Putative cap-binding protein (CTHT_0061970), Chaetomium thermophilum [G0SE05]

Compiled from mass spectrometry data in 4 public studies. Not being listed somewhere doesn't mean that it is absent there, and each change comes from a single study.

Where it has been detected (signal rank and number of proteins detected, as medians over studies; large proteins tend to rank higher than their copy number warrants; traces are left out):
• mycelium | no. 1000 of 3700 (1 study)
• cultured cells | no. 1600 of 5000 (1 study)

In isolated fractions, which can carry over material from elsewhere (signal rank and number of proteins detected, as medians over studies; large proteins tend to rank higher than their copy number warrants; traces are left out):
• cultured cells, high-molecular-weight SEC fractions | no. 420 of 3000 (1 study)

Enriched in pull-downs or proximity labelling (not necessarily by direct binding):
• ribosome-pellet fraction of anti-FLAG pull-downs from Chaetomium thermophilum membranes | SND3-TwinStrep/CCDC47-FLAG pull-down vs wild-type control pull-down, both in the ribosome-pellet fraction | quantified only in SND3/CCDC47 pellet (n=4)